**Oryza sativa OSJNBa0043A12.36 – UBX domain-containing protein**

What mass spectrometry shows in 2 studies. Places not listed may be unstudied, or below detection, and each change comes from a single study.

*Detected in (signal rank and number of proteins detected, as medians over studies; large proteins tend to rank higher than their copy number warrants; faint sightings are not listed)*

  seed; #1300 of 6000 (1 study)
  leaf; #2800 of 7700 (2 studies)

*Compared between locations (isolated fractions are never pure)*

  seed vs leaf, in Oryza sativa: 2.5× higher (n=3)